Homo sapiens Zinc-regulated GTPase metalloprotein activator 1E (ZNG1E)

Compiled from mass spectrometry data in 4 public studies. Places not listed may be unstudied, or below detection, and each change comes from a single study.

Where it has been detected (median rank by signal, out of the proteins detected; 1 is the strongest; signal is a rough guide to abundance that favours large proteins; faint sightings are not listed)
• Hs 578T cells: rank 2000 of 5500 (1 study)
• Jurkat cells: rank 3900 of 7700 (1 study)
• aortic smooth muscle cells: rank 3300 of 5300 (1 study)
• T47D cells: rank 3300 of 4800 (1 study)
• renal proximal tubular epithelial cells (Homo sapiens with BK polyomavirus): rank 4200 of 7500 (1 study)
• renal proximal tubular epithelial cells: rank 4200 of 7500 (1 study)
• urothelial cells (Homo sapiens with BK polyomavirus): rank 4800 of 7500 (1 study)
• urothelial cells: rank 5100 of 7500 (1 study)